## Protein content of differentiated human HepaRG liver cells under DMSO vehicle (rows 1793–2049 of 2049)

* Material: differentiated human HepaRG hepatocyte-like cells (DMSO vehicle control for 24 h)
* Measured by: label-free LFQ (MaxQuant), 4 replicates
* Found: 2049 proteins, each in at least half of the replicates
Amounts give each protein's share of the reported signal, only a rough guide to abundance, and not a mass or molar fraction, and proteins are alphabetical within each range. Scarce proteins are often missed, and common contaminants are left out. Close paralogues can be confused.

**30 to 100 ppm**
* ABCB8 Mitochondrial potassium channel ATP-binding subunit
* ABCF2 ATP-binding cassette sub-family F member 2
* ABLIM1 Actin-binding LIM protein 1
* AGFG1 Arf-GAP domain and FG repeat-containing protein 1
* AGRN Agrin
* AIP AH receptor-interacting protein
* AKR1C4 Aldo-keto reductase family 1 member C4
* ANO6 Anoctamin-6
* ANXA9 Annexin A9
* AP1S1 AP-1 complex subunit sigma-1A
* AP3D1 AP-3 complex subunit delta-1
* APIP Methylthioribulose-1-phosphate dehydratase
* ASNS Asparagine synthetase [glutamine-hydrolyzing]
* ATL2 Atlastin-2
* ATP2B1/ATP2B2 Plasma membrane calcium-transporting ATPase 1
* BID BH3-interacting domain death agonist
* BIN1 Myc box-dependent-interacting protein 1
* BROX BRO1 domain-containing protein BROX
* BZW2 eIF5-mimic protein 1
* CARM1 Histone-arginine methyltransferase CARM1
* CAVIN3 Caveolae-associated protein 3
* CCAR1 Cell division cycle and apoptosis regulator protein 1
* CHCHD2/CHCHD2P9 Coiled-coil-helix-coiled-coil-helix domain-containing protein 2
* CHID1 Chitinase domain-containing protein 1
* CKMT1A/CKMT2 Creatine kinase U-type, mitochondrial
* CLPB Mitochondrial disaggregase
* CLPTM1L Lipid scramblase CLPTM1L
* CLTB Clathrin light chain B
* CMAS N-acylneuraminate cytidylyltransferase
* COLGALT1 Procollagen galactosyltransferase 1
* COPS6 COP9 signalosome complex subunit 6
* COQ8A Atypical kinase COQ8A, mitochondrial
* CORO1C Coronin-1C
* CSK Tyrosine-protein kinase CSK
* CTBP1 C-terminal-binding protein 1
* CUL4B/CUL4A Cullin-4B
* CUL5 Cullin-5
* CYP51A1 Lanosterol 14-alpha demethylase
* DAP3 Small ribosomal subunit protein mS29
* DBNL Drebrin-like protein
* DCTN3 Dynactin subunit 3
* DCUN1D1 DCN1-like protein 1
* DDX46 Probable ATP-dependent RNA helicase DDX46
* DNAJC8 DnaJ homolog subfamily C member 8
* DPP4 Dipeptidyl peptidase 4
* DSP Desmoplakin
* ECHDC2 Enoyl-CoA hydratase domain-containing protein 2, mitochondrial
* EEA1 Early endosome antigen 1
* EIF2B3 Translation initiation factor eIF2B subunit gamma
* EIF4A3 Eukaryotic initiation factor 4A-III
* ELAVL1 ELAV-like protein 1
* ELMOD2 ELMO domain-containing protein 2
* ENAH Protein enabled homolog
* ENDOD1 Endonuclease domain-containing 1 protein
* ENDOG Endonuclease G, mitochondrial
* ERMP1 Endoplasmic reticulum metallopeptidase 1
* FASTKD5 FAST kinase domain-containing protein 5, mitochondrial
* FLII Protein flightless-1 homolog
* FLNA Filamin-A
* FXR1 RNA-binding protein FXR1
* GBA3 Cytosolic beta-glucosidase
* GFM2 Ribosome-releasing factor 2, mitochondrial
* GNAI1 Guanine nucleotide-binding protein G(i) subunit alpha-1
* GNAO1 Guanine nucleotide-binding protein G(o) subunit alpha
* GOLPH3 Golgi phosphoprotein 3
* GPHN Gephyrin
* H2AZ2/H2AZ1 Histone H2A.V
* HAAO 3-hydroxyanthranilate 3,4-dioxygenase
* HDAC1/HDAC2 Histone deacetylase 1
* HEXIM1/HEXIM2 Protein HEXIM1
* HGH1 Protein HGH1 homolog
* HGS Hepatocyte growth factor-regulated tyrosine kinase substrate
* HLA-B HLA class I histocompatibility antigen, B alpha chain
* HMOX2 Heme oxygenase 2
* HNRNPC Heterogeneous nuclear ribonucleoproteins C1/C2
* HNRNPH3 Heterogeneous nuclear ribonucleoprotein H3
* HPGD 15-hydroxyprostaglandin dehydrogenase [NAD(+)]
* HYPK Huntingtin-interacting protein K
* IDE Insulin-degrading enzyme
* IGSF8 Immunoglobulin superfamily member 8
* ILKAP Integrin-linked kinase-associated serine/threonine phosphatase 2C
* IMPA2 Inositol monophosphatase 2
* INF2 Inverted formin-2
* IPO4 Importin-4
* IPO9 Importin-9
* ITGB5 Integrin beta-5
* ITPA Inosine triphosphate pyrophosphatase
* KDSR 3-ketodihydrosphingosine reductase
* KPNA3 Importin subunit alpha-4
* LAMTOR4 Ragulator complex protein LAMTOR4
* LNPK Endoplasmic reticulum junction formation protein lunapark
* MAGT1 Dolichyl-diphosphooligosaccharide--protein glycosyltransferase subunit MAGT1
* MAP1S Microtubule-associated protein 1S
* MARS2 Methionine--tRNA ligase, mitochondrial
* MATR3 Matrin-3
* ME3 NADP-dependent malic enzyme, mitochondrial
* MECR Enoyl-[acyl-carrier-protein] reductase, mitochondrial
* MIA3 Transport and Golgi organization protein 1 homolog
* MOCS1 Molybdenum cofactor biosynthesis protein 1
* MRM3 rRNA methyltransferase 3, mitochondrial
* MRPL13 Large ribosomal subunit protein uL13m
* MRPL18 Large ribosomal subunit protein uL18m
* MRPL37 Large ribosomal subunit protein mL37
* MRPL48 Large ribosomal subunit protein mL48
* MRPS11 Small ribosomal subunit protein uS11m
* MRPS18B Small ribosomal subunit protein mS40
* MT1E Metallothionein-1E
* MYOF Myoferlin
* NAPG Gamma-soluble NSF attachment protein
* NASP Nuclear autoantigenic sperm protein
* NCLN BOS complex subunit NCLN
* NDUFA11 NADH dehydrogenase [ubiquinone] 1 alpha subcomplex subunit 11
* NEK9 Serine/threonine-protein kinase Nek9
* NFU1 NFU1 iron-sulfur cluster scaffold homolog, mitochondrial
* NHLRC2 NHL repeat-containing protein 2
* NMT1 Glycylpeptide N-tetradecanoyltransferase 1
* NSUN2 RNA cytosine C(5)-methyltransferase NSUN2
* NTMT1 N-terminal Xaa-Pro-Lys N-methyltransferase 1
* NUBP2 Cytosolic Fe-S cluster assembly factor NUBP2
* OPLAH 5-oxoprolinase
* OXA1L Mitochondrial inner membrane protein OXA1L
* P3H1 Prolyl 3-hydroxylase 1
* PBXIP1 Pre-B-cell leukemia transcription factor-interacting protein 1
* PDP1 [Pyruvate dehydrogenase [acetyl-transferring]]-phosphatase 1, mitochondrial
* PFAS Phosphoribosylformylglycinamidine synthase
* PFDN1 Prefoldin subunit 1
* PIGS GPI-anchor transamidase component PIGS
* PLIN4 Perilipin-4
* PLOD3 Multifunctional procollagen lysine hydroxylase and glycosyltransferase LH3
* PLXNB2 Plexin-B2
* PML Protein PML
* PPID Peptidyl-prolyl cis-trans isomerase D
* PPP2R5D Serine/threonine-protein phosphatase 2A 56 kDa regulatory subunit delta isoform
* PPP3CA/PPP3CB Protein phosphatase 3 catalytic subunit alpha
* PRKAG1 5'-AMP-activated protein kinase subunit gamma-1
* PRMT5 Protein arginine N-methyltransferase 5
* PRPS2 Ribose-phosphate pyrophosphokinase 2
* PURB Transcriptional regulator protein Pur-beta
* PYCR2 Pyrroline-5-carboxylate reductase 2
* REXO2 Oligoribonuclease, mitochondrial
* RPA1 Replication protein A 70 kDa DNA-binding subunit
* RRAS Ras-related protein R-Ras
* RRM2B Ribonucleoside-diphosphate reductase subunit M2 B
* SCARB1 Scavenger receptor class B member 1
* SERPINB9 Serpin B9
* SF3A2 Splicing factor 3A subunit 2
* SFXN2 Sideroflexin-2
* SGTA Small glutamine-rich tetratricopeptide repeat-containing protein alpha
* SHC1/SHC2 SHC-transforming protein 1
* SHPK Sedoheptulokinase
* SIRT5 NAD-dependent protein deacylase sirtuin-5, mitochondrial
* SLC27A3 Long-chain fatty acid transport protein 3
* SNAP29 Synaptosomal-associated protein 29
* SNX5 Sorting nexin-5
* SORT1 Sortilin
* SPCS3 Signal peptidase complex subunit 3
* SRRM2 Serine/arginine repetitive matrix protein 2
* STX7 Syntaxin-7
* STXBP3 Syntaxin-binding protein 3
* SURF1 Surfeit locus protein 1
* TARS2 Threonine--tRNA ligase, mitochondrial
* TBCE Tubulin-specific chaperone E
* TCEA1 Transcription elongation factor A protein 1
* TCOF1 Treacle protein
* THRAP3 Thyroid hormone receptor-associated protein 3
* THUMPD1 THUMP domain-containing protein 1
* TIAL1 Nucleolysin TIAR
* TIMM10B Mitochondrial import inner membrane translocase subunit Tim10 B
* TIMM21 Mitochondrial import inner membrane translocase subunit Tim21
* TK2 Thymidine kinase 2, mitochondrial
* TM9SF4 Transmembrane 9 superfamily member 4
* TMEM126A Transmembrane protein 126A
* TMX3 Protein disulfide-isomerase TMX3
* TPR Nucleoprotein TPR
* TRNT1 CCA tRNA nucleotidyltransferase 1, mitochondrial
* UAP1 UDP-N-acetylhexosamine pyrophosphorylase
* UBE2Z Ubiquitin-conjugating enzyme E2 Z
* UBR4 E3 ubiquitin-protein ligase UBR4
* UNC45A Protein unc-45 homolog A
* UQCR10 Cytochrome b-c1 complex subunit 9
* USP7 Ubiquitin carboxyl-terminal hydrolase 7
* VKORC1L1 Vitamin K epoxide reductase complex subunit 1-like protein 1
* ZC3H15 Zinc finger CCCH domain-containing protein 15

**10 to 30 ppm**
* ABCF3 ATP-binding cassette sub-family F member 3
* ACACA Acetyl-CoA carboxylase 1
* ACOT8 Acyl-coenzyme A thioesterase 8
* ACSF3 Malonate--CoA ligase ACSF3, mitochondrial
* ACTR10 Actin-related protein 10
* ALDH16A1 Aldehyde dehydrogenase family 16 member A1
* ARFGAP2 ADP-ribosylation factor GTPase-activating protein 2
* ARL1 ADP-ribosylation factor-like protein 1
* ARMC10 Armadillo repeat-containing protein 10
* ARPC1A Actin-related protein 2/3 complex subunit 1A
* ARSL Arylsulfatase L
* C8orf82 UPF0598 protein C8orf82
* CD99 CD99 antigen
* COA4 Cytochrome c oxidase assembly factor 4 homolog, mitochondrial
* COPS7A COP9 signalosome complex subunit 7a
* CRELD1 Protein disulfide isomerase CRELD1
* DCTD Deoxycytidylate deaminase
* DDX23 Probable ATP-dependent RNA helicase DDX23
* EIF3M Eukaryotic translation initiation factor 3 subunit M
* ENPP1 Ectonucleotide pyrophosphatase/phosphodiesterase family member 1
* FBL rRNA 2'-O-methyltransferase fibrillarin
* FDFT1 Squalene synthase
* FN3KRP Ketosamine-3-kinase
* FTO Alpha-ketoglutarate-dependent dioxygenase FTO
* GCA Grancalcin
* GFER FAD-linked sulfhydryl oxidase ALR
* GNA13 Guanine nucleotide-binding protein subunit alpha-13
* GON7 EKC/KEOPS complex subunit GON7
* H2AC6/H2AC25/H2AC4 Histone H2A type 1-C
* H2BC21/H2BC3/H2BC17/… Histone H2B type 2-E
* HMBS Porphobilinogen deaminase
* HP1BP3 Heterochromatin protein 1-binding protein 3
* KPNA1 Importin subunit alpha-5
* LMF2 Lipase maturation factor 2
* LRBA/NBEA Lipopolysaccharide-responsive and beige-like anchor protein
* LZIC Protein LZIC
* MAGEC1 Melanoma-associated antigen C1
* MAPK14 Mitogen-activated protein kinase 14
* MARS1 Methionine--tRNA ligase, cytoplasmic
* MCAT Malonyl-CoA-acyl carrier protein transacylase, mitochondrial
* MINPP1 Multiple inositol polyphosphate phosphatase 1
* MRPL53 Large ribosomal subunit protein mL53
* MTOR Serine/threonine-protein kinase mTOR
* OSTF1 Osteoclast-stimulating factor 1
* PALS2 Protein PALS2
* PRKCA Protein kinase C alpha type
* PSMG4 Proteasome assembly chaperone 4
* PXN Paxillin
* RAB8A Ras-related protein Rab-8A
* RBM14 RNA-binding protein 14
* RECQL ATP-dependent DNA helicase Q1
* RTN3 Reticulon-3
* SAMHD1 Deoxynucleoside triphosphate triphosphohydrolase SAMHD1
* SEPHS2 Selenide, water dikinase 2
* SERPINE1 Plasminogen activator inhibitor 1
* SF3B1 Splicing factor 3B subunit 1
* SIRT3 NAD-dependent protein deacetylase sirtuin-3, mitochondrial
* SNRNP200 U5 small nuclear ribonucleoprotein 200 kDa helicase
* SNRPA1 U2 small nuclear ribonucleoprotein A'
* SSRP1 FACT complex subunit SSRP1
* TGFBI Transforming growth factor-beta-induced protein ig-h3
* THUMPD3 tRNA (guanine(6)-N(2))-methyltransferase THUMP3
* TIGAR Fructose-2,6-bisphosphatase TIGAR
* TJP2 Tight junction protein 2
* TNKS1BP1 182 kDa tankyrase-1-binding protein
* TOMM6 Mitochondrial import receptor subunit TOM6 homolog
* UQCC3 Ubiquinol-cytochrome-c reductase complex assembly factor 3
* UTRN Utrophin
* VPS26B Vacuolar protein sorting-associated protein 26B
* VPS28 Vacuolar protein sorting-associated protein 28 homolog
* ZC3HAV1 Zinc finger CCCH-type antiviral protein 1

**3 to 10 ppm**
* FGB Fibrinogen beta chain
* LMNB1 Lamin-B1
* RBMX RNA-binding motif protein, X chromosome